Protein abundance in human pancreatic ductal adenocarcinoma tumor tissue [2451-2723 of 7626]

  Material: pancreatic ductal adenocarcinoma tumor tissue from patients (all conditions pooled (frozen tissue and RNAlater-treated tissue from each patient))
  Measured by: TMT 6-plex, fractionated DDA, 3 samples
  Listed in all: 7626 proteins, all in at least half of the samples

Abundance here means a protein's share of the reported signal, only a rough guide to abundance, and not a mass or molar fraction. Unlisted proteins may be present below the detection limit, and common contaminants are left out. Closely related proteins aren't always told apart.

VPS45 (Vacuolar protein sorting-associated protein 45): 56 ppm; PM20D2 (Xaa-Arg dipeptidase): 56 ppm; PURB (Transcriptional regulator protein Pur-beta): 56 ppm; HLA-DQA2 (HLA class II histocompatibility antigen, DQ alpha 2 chain): 56 ppm; CTSS (Cathepsin S): 56 ppm; CRYL1 (Lambda-crystallin homolog): 56 ppm; CSTF3 (Cleavage stimulation factor subunit 3): 56 ppm; SGCB (Beta-sarcoglycan): 56 ppm; GLRX (Glutaredoxin-1): 56 ppm; STAU1 (Double-stranded RNA-binding protein Staufen homolog 1): 56 ppm; RMDN2 (Regulator of microtubule dynamics protein 2): 56 ppm; CLMN (Calmin): 56 ppm; CHMP2A (Charged multivesicular body protein 2a): 56 ppm; MCCC1 (Methylcrotonoyl-CoA carboxylase subunit alpha, mitochondrial): 56 ppm; ERLIN1 (Erlin-1): 56 ppm; FNDC3B (Fibronectin type III domain-containing protein 3B): 56 ppm; DRG1 (Developmentally-regulated GTP-binding protein 1): 56 ppm; VPS13A (Intermembrane lipid transfer protein VPS13A): 56 ppm; RDH11 (Retinol dehydrogenase 11): 56 ppm; PCYT2 (Ethanolamine-phosphate cytidylyltransferase): 56 ppm; GAPVD1 (GTPase-activating protein and VPS9 domain-containing protein 1): 56 ppm; DRG2 (Developmentally-regulated GTP-binding protein 2): 56 ppm; COG7 (Conserved oligomeric Golgi complex subunit 7): 56 ppm; P3H4 (Endoplasmic reticulum protein SC65): 55 ppm; UBLCP1 (Ubiquitin-like domain-containing CTD phosphatase 1): 55 ppm; AGO1 (Protein argonaute-1): 55 ppm; BRD4 (Bromodomain-containing protein 4): 55 ppm; CWC15 (Spliceosome-associated protein CWC15 homolog): 55 ppm; CHDH (Choline dehydrogenase, mitochondrial): 55 ppm; CCPG1 (Cell cycle progression protein 1): 55 ppm.
RMDN1 (Regulator of microtubule dynamics protein 1): 55 ppm; TBC1D2B (TBC1 domain family member 2B): 55 ppm; TARDBP (TAR DNA-binding protein 43): 55 ppm; SYCN (Syncollin): 55 ppm; LIG3 (DNA ligase 3): 55 ppm; CCZ1/CCZ1B (Vacuolar fusion protein CCZ1 homolog): 55 ppm; CUX1 (Homeobox protein cut-like 1): 55 ppm; BIN1 (Myc box-dependent-interacting protein 1): 55 ppm; TOM1 (Target of Myb1 membrane trafficking protein): 55 ppm; KPNA4 (Importin subunit alpha-3): 55 ppm; EIF2B3 (Translation initiation factor eIF2B subunit gamma): 55 ppm; HCK (Tyrosine-protein kinase HCK): 55 ppm; ATL1 (Atlastin-1): 55 ppm; MGAT1 (Alpha-1,3-mannosyl-glycoprotein 2-beta-N-acetylglucosaminyltransferase): 55 ppm; BAG6 (Large proline-rich protein BAG6): 54 ppm; IDH3G (Isocitrate dehydrogenase [NAD] subunit gamma, mitochondrial): 54 ppm; STAB1 (Stabilin-1): 54 ppm; GBP4 (Guanylate-binding protein 4): 54 ppm; TRIM47 (E3 ubiquitin-protein ligase TRIM47): 54 ppm; GPD1L (Glycerol-3-phosphate dehydrogenase 1-like protein): 54 ppm; TBCD (Tubulin-specific chaperone D): 54 ppm; UBE4A (Ubiquitin conjugation factor E4 A): 54 ppm; SMU1 (WD40 repeat-containing protein SMU1): 54 ppm; NCSTN (Nicastrin): 54 ppm; ARMCX1 (Armadillo repeat-containing X-linked protein 1): 54 ppm; NDUFB4 (NADH dehydrogenase [ubiquinone] 1 beta subcomplex subunit 4): 54 ppm; HIP1R (Huntingtin-interacting protein 1-related protein): 54 ppm; CHGB (Secretogranin-1): 54 ppm; NUP107 (Nuclear pore complex protein Nup107): 54 ppm; RGS10 (Regulator of G-protein signaling 10): 54 ppm.
CZIB (CXXC motif containing zinc binding protein): 54 ppm; ME3 (NADP-dependent malic enzyme, mitochondrial): 54 ppm; TMEM126A (Transmembrane protein 126A): 54 ppm; UCHL5 (Ubiquitin carboxyl-terminal hydrolase isozyme L5): 54 ppm; GNPAT (Dihydroxyacetone phosphate acyltransferase): 54 ppm; SLC25A19 (Mitochondrial thiamine pyrophosphate carrier): 54 ppm; PDLIM2 (PDZ and LIM domain protein 2): 54 ppm; SCG3 (Secretogranin-3): 54 ppm; RBM4 (RNA-binding protein 4): 54 ppm; BCKDHB (2-oxoisovalerate dehydrogenase subunit beta, mitochondrial): 54 ppm; SULT1A1/SULT1A2 (Sulfotransferase 1A1): 54 ppm; PGRMC1 (Membrane-associated progesterone receptor component 1): 54 ppm; TRIP6 (Thyroid receptor-interacting protein 6): 54 ppm; COASY (Bifunctional coenzyme A synthase): 54 ppm; THEM6 (Protein THEM6): 54 ppm; DNPH1 (5-hydroxymethyl-dUMP N-hydrolase): 54 ppm; MAP2K1 (Dual specificity mitogen-activated protein kinase kinase 1): 54 ppm; ITSN2 (Intersectin-2): 54 ppm; RETSAT (All-trans-retinol 13,14-reductase): 54 ppm; PLCD1 (1-phosphatidylinositol 4,5-bisphosphate phosphodiesterase delta-1): 53 ppm; TUBG1 (Tubulin gamma-1 chain): 53 ppm; NBEAL2 (Neurobeachin-like protein 2): 53 ppm; ACY1 (Aminoacylase-1): 53 ppm; LYAR (Cell growth-regulating nucleolar protein): 53 ppm; AP3S1 (AP-3 complex subunit sigma-1): 53 ppm; ZFR (Zinc finger RNA-binding protein): 53 ppm; CD14 (Monocyte differentiation antigen CD14): 53 ppm; EXOC6B (Exocyst complex component 6B): 53 ppm; PI4K2A (Phosphatidylinositol 4-kinase type 2-alpha): 53 ppm; ELMO1 (Engulfment and cell motility protein 1): 53 ppm.
CALB2 (Calretinin): 53 ppm; COG5 (Conserved oligomeric Golgi complex subunit 5): 53 ppm; LSS (Lanosterol synthase): 53 ppm; TNPO2 (Transportin-2): 53 ppm; RAB3B (Ras-related protein Rab-3B): 53 ppm; CTRL (Chymotrypsin-like protease CTRL-1): 53 ppm; NUP54 (Nucleoporin p54): 53 ppm; NAPRT (Nicotinate phosphoribosyltransferase): 53 ppm; RAB4A (Ras-related protein Rab-4A): 53 ppm; SGCD (Delta-sarcoglycan): 53 ppm; SMPD4 (Sphingomyelin phosphodiesterase 4): 53 ppm; GNAQ (Guanine nucleotide-binding protein G(q) subunit alpha): 53 ppm; PANK4 (4'-phosphopantetheine phosphatase): 53 ppm; GCDH (Glutaryl-CoA dehydrogenase, mitochondrial): 53 ppm; MRPL19 (Large ribosomal subunit protein bL19m): 53 ppm; SLCO2A1 (Solute carrier organic anion transporter family member 2A1): 53 ppm; SRSF7 (Serine/arginine-rich splicing factor 7): 53 ppm; RPA2 (Replication protein A 32 kDa subunit): 53 ppm; MRPL40 (Large ribosomal subunit protein mL40): 53 ppm; APOOL (MICOS complex subunit MIC27): 53 ppm; UQCR10 (Cytochrome b-c1 complex subunit 9): 53 ppm; NDUFB9 (NADH dehydrogenase [ubiquinone] 1 beta subcomplex subunit 9): 53 ppm; CSNK2B (Casein kinase II subunit beta): 53 ppm; GALNT3 (Polypeptide N-acetylgalactosaminyltransferase 3): 53 ppm; ARSA (Arylsulfatase A): 53 ppm; PTCD3 (Small ribosomal subunit protein mS39): 53 ppm; SPTLC1 (Serine palmitoyltransferase 1): 53 ppm; GIMAP4 (GTPase IMAP family member 4): 53 ppm; LSM4 (U6 snRNA-associated Sm-like protein LSm4): 53 ppm; ZFYVE16 (Zinc finger FYVE domain-containing protein 16): 53 ppm.
VKORC1 (Vitamin K epoxide reductase complex subunit 1): 53 ppm; COG1 (Conserved oligomeric Golgi complex subunit 1): 53 ppm; SIRPA (Tyrosine-protein phosphatase non-receptor type substrate 1): 53 ppm; EEF1E1 (Eukaryotic translation elongation factor 1 epsilon-1): 52 ppm; METAP1 (Methionine aminopeptidase 1): 52 ppm; RAB27B (Ras-related protein Rab-27B): 52 ppm; TRADD (Tumor necrosis factor receptor type 1-associated DEATH domain protein): 52 ppm; SYNE3 (Nesprin-3): 52 ppm; THBS3 (Thrombospondin-3): 52 ppm; ARAF (Serine/threonine-protein kinase A-Raf): 52 ppm; SH3GLB2 (Endophilin-B2): 52 ppm; EMC3 (ER membrane protein complex subunit 3): 52 ppm; TMEM119 (Transmembrane protein 119): 52 ppm; NDUFB6 (NADH dehydrogenase [ubiquinone] 1 beta subcomplex subunit 6): 52 ppm; MTM1 (Myotubularin): 52 ppm; ANTXR1 (Anthrax toxin receptor 1): 52 ppm; SLTM (SAFB-like transcription modulator): 52 ppm; PPM1F (Protein phosphatase 1F): 52 ppm; RMDN3 (Regulator of microtubule dynamics protein 3): 52 ppm; NAGA (Alpha-N-acetylgalactosaminidase): 52 ppm; TRIP10 (Cdc42-interacting protein 4): 52 ppm; PRPF38B (Pre-mRNA-splicing factor 38B): 52 ppm; SKAP2 (Src kinase-associated phosphoprotein 2): 52 ppm; PPP1R13L (RelA-associated inhibitor): 52 ppm; TBC1D2 (TBC1 domain family member 2A): 52 ppm; PPP2R5A (Serine/threonine-protein phosphatase 2A 56 kDa regulatory subunit alpha isoform): 52 ppm; CYP3A5 (Cytochrome P450 3A5): 52 ppm; PSMB8 (Proteasome subunit beta type-8): 52 ppm; ARFGAP1 (ADP-ribosylation factor GTPase-activating protein 1): 52 ppm; SERPINA5 (Plasma serine protease inhibitor): 52 ppm.
MMP11 (Stromelysin-3): 52 ppm; CDV3 (Protein CDV3 homolog): 52 ppm; QPRT (Nicotinate-nucleotide pyrophosphorylase [carboxylating]): 52 ppm; ACSF2 (Medium-chain acyl-CoA ligase ACSF2, mitochondrial): 52 ppm; SNRNP40 (U5 small nuclear ribonucleoprotein 40 kDa protein): 52 ppm; PIK3R1 (Phosphatidylinositol 3-kinase regulatory subunit alpha): 52 ppm; BAX (Apoptosis regulator BAX): 52 ppm; SERPINA6 (Corticosteroid-binding globulin): 52 ppm; COPS3 (COP9 signalosome complex subunit 3): 52 ppm; SDF2L1 (Stromal cell-derived factor 2-like protein 1): 52 ppm; DDX42 (ATP-dependent RNA helicase DDX42): 52 ppm; LACTB2 (Endoribonuclease LACTB2): 52 ppm; DERL1 (Derlin-1): 52 ppm; PGLYRP2 (N-acetylmuramoyl-L-alanine amidase): 52 ppm; NUB1 (NEDD8 ultimate buster 1): 51 ppm; C4BPB (C4b-binding protein beta chain): 51 ppm; TARS2 (Threonine--tRNA ligase, mitochondrial): 51 ppm; ITPRID2 (Protein ITPRID2): 51 ppm; TRAPPC8 (Trafficking protein particle complex subunit 8): 51 ppm; GMFB (Glia maturation factor beta): 51 ppm; RAB34 (Ras-related protein Rab-34): 51 ppm; ISOC2 (Isochorismatase domain-containing protein 2): 51 ppm; ARFGAP3 (ADP-ribosylation factor GTPase-activating protein 3): 51 ppm; ASMTL (Probable bifunctional dTTP/UTP pyrophosphatase/methyltransferase protein): 51 ppm; NIPSNAP1 (Protein NipSnap homolog 1): 51 ppm; SLC27A4 (Long-chain fatty acid transport protein 4): 51 ppm; DIABLO (Diablo IAP-binding mitochondrial protein): 51 ppm; TIMP3 (Metalloproteinase inhibitor 3): 51 ppm; CTBS (Di-N-acetylchitobiase): 51 ppm; SAFB2 (Scaffold attachment factor B2): 51 ppm.
NMD3 (60S ribosomal export protein NMD3): 51 ppm; RPA3 (Replication protein A 14 kDa subunit): 51 ppm; VWA8 (von Willebrand factor A domain-containing protein 8): 51 ppm; ALAD (Delta-aminolevulinic acid dehydratase): 51 ppm; PALS2 (Protein PALS2): 51 ppm; PPM1G (Protein phosphatase 1G): 51 ppm; MSI2 (RNA-binding protein Musashi homolog 2): 50 ppm; AGFG1 (Arf-GAP domain and FG repeat-containing protein 1): 50 ppm; COMMD3-BMI1 (COMMD3-BMI1 readthrough): 50 ppm; NDRG2 (Protein NDRG2): 50 ppm; EHHADH (Peroxisomal bifunctional enzyme): 50 ppm; CREB1 (Cyclic AMP-responsive element-binding protein 1): 50 ppm; SGTA (Small glutamine-rich tetratricopeptide repeat-containing protein alpha): 50 ppm; MRPL37 (Large ribosomal subunit protein mL37): 50 ppm; P4HA2 (Prolyl 4-hydroxylase subunit alpha-2): 50 ppm; FAM98A (Protein FAM98A): 50 ppm; NMNAT1 (Nicotinamide/nicotinic acid mononucleotide adenylyltransferase 1): 50 ppm; TOR1B (Torsin-1B): 50 ppm; ACOT13 (Acyl-coenzyme A thioesterase 13): 50 ppm; GRN (Progranulin): 50 ppm; HKDC1 (Hexokinase HKDC1): 50 ppm; GCSH (Glycine cleavage system H protein, mitochondrial): 50 ppm; PSMB7 (Proteasome subunit beta type-7): 50 ppm; TIMM13 (Mitochondrial import inner membrane translocase subunit Tim13): 50 ppm; NDUFB5 (NADH dehydrogenase [ubiquinone] 1 beta subcomplex subunit 5, mitochondrial): 50 ppm; PIGS (GPI-anchor transamidase component PIGS): 50 ppm; ALG2 (Alpha-1,3/1,6-mannosyltransferase ALG2): 50 ppm; APOC2 (Apolipoprotein C-II): 50 ppm; TMEM147 (BOS complex subunit TMEM147): 50 ppm; BPNT2 (Golgi-resident adenosine 3',5'-bisphosphate 3'-phosphatase): 50 ppm.
CPQ (Carboxypeptidase Q): 50 ppm; PNN (Pinin): 50 ppm; PPID (Peptidyl-prolyl cis-trans isomerase D): 50 ppm; MRTO4 (mRNA turnover protein 4 homolog): 50 ppm; RBM17 (Splicing factor 45): 50 ppm; DDX27 (Probable ATP-dependent RNA helicase DDX27): 50 ppm; BICD2 (Protein bicaudal D homolog 2): 50 ppm; EIF2B5 (Translation initiation factor eIF2B subunit epsilon): 50 ppm; SYAP1 (Synapse-associated protein 1): 50 ppm; AGPAT3 (1-acyl-sn-glycerol-3-phosphate acyltransferase gamma): 50 ppm; MARK2 (Serine/threonine-protein kinase MARK2): 49 ppm; PROS1 (Vitamin K-dependent protein S): 49 ppm; EFR3A (Protein EFR3 homolog A): 49 ppm; EEFSEC (Selenocysteine-specific elongation factor): 49 ppm; GALK1 (Galactokinase): 49 ppm; DHTKD1 (2-oxoadipate dehydrogenase complex component E1): 49 ppm; TMEM205 (Transmembrane protein 205): 49 ppm; OGA (Protein O-GlcNAcase): 49 ppm; STK38L (Serine/threonine-protein kinase 38-like): 49 ppm; LRRC40 (Leucine-rich repeat-containing protein 40): 49 ppm; NUDT5 (ADP-sugar pyrophosphatase): 49 ppm; CHMP5 (Charged multivesicular body protein 5): 49 ppm; IRAG1 (Inositol 1,4,5-triphosphate receptor associated 1): 49 ppm; FAHD2A/FAHD2B (Oxaloacetate tautomerase FAHD2A, mitochondrial): 49 ppm; ISOC1 (Isochorismatase domain-containing protein 1): 49 ppm; SLIT2 (Slit homolog 2 protein): 49 ppm; IK (Protein Red): 49 ppm; FKBP8 (Peptidyl-prolyl cis-trans isomerase FKBP8): 49 ppm; GALNT1 (Polypeptide N-acetylgalactosaminyltransferase 1): 49 ppm; MSR1 (Macrophage scavenger receptor types I and II): 49 ppm.
TBC1D9B (TBC1 domain family member 9B): 49 ppm; DCTN4 (Dynactin subunit 4): 49 ppm; DDX54 (ATP-dependent RNA helicase DDX54): 49 ppm; APOBR (Apolipoprotein B receptor): 49 ppm; CARHSP1 (Calcium-regulated heat-stable protein 1): 49 ppm; ITCH (E3 ubiquitin-protein ligase Itchy homolog): 49 ppm; NCK2 (Cytoplasmic protein NCK2): 49 ppm; ADAMTSL4 (ADAMTS-like protein 4): 49 ppm; MRPL44 (Large ribosomal subunit protein mL44): 49 ppm; RASA3 (Ras GTPase-activating protein 3): 48 ppm; EIF4E (Eukaryotic translation initiation factor 4E): 48 ppm; EIF2D (Eukaryotic translation initiation factor 2D): 48 ppm; SPR (Sepiapterin reductase): 48 ppm; DHX30 (ATP-dependent RNA helicase DHX30): 48 ppm; SNAPIN (SNARE-associated protein Snapin): 48 ppm; HNRNPH2 (Heterogeneous nuclear ribonucleoprotein H2): 48 ppm; TSFM (Elongation factor Ts, mitochondrial): 48 ppm; GNG5 (Guanine nucleotide-binding protein G(I)/G(S)/G(O) subunit gamma-5): 48 ppm; RAB23 (Ras-related protein Rab-23): 48 ppm; ARMC8 (Armadillo repeat-containing protein 8): 48 ppm; SERPINE2 (Glia-derived nexin): 48 ppm; ACBD5 (Acyl-CoA-binding domain-containing protein 5): 48 ppm; YLPM1 (YLP motif-containing protein 1): 48 ppm; ARHGAP45 (Rho GTPase-activating protein 45): 48 ppm; NLN (Neurolysin, mitochondrial): 48 ppm; HERC4 (Probable E3 ubiquitin-protein ligase HERC4): 48 ppm; RBM28 (RNA-binding protein 28): 48 ppm; GPS1 (COP9 signalosome complex subunit 1): 48 ppm; CCDC9 (Coiled-coil domain-containing protein 9): 48 ppm; LSM6 (U6 snRNA-associated Sm-like protein LSm6): 48 ppm.
TBC1D5 (TBC1 domain family member 5): 48 ppm; TXNRD2 (Thioredoxin reductase 2, mitochondrial): 48 ppm; ACACA (Acetyl-CoA carboxylase 1): 48 ppm.